# Sus scrofa Prohibitin (PHB)

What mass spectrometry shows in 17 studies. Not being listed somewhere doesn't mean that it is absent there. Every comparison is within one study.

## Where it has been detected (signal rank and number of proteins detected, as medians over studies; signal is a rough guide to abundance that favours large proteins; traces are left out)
left atrium  no. 160 of 5200 (1 study)
IPEC-J2 cells (Sus scrofa with Salmonella enterica)  no. 110 of 2100 (1 study)
right ventricle  no. 170 of 5000 (1 study)
IPEC-J2 cells  no. 120 of 2000 (1 study)
right atrium  no. 190 of 5200 (1 study)
liver  no. 210 of 5600 (1 study)
proximal colon  no. 170 of 3500 (1 study)
left ventricle  no. 220 of 5000 (1 study)
cecum  no. 180 of 3500 (1 study)
stomach fundus  no. 190 of 2400 (1 study)
bladder urothelium  no. 91 of 490 (1 study)
granulosa cells  no. 280 of 4300 (1 study)
duodenum  no. 270 of 3500 (1 study)
endometrium  no. 330 of 5100 (1 study)
peripheral blood mononuclear cells  no. 250 of 2800 (1 study)
ileum  no. 290 of 3300 (1 study)
distal colon  no. 300 of 3200 (1 study)
sperm  no. 210 of 1500 (2 studies, 180 to 230)
jejunum  no. 350 of 3500 (1 study)
kidney  no. 350 of 3300 (1 study)
sperm  no. 260 of 1700 (1 study)
oocytes  no. 320 of 1700 (1 study)
lung  no. 540 of 4600 (1 study)
glomerulus  no. 300 of 1400 (1 study)
stomach pylorus  no. 540 of 3000 (1 study)
pituitary gland  no. 920 of 6400 (1 study)
breast  no. 600 of 2200 (1 study)
artery  no. 810 of 2100 (1 study)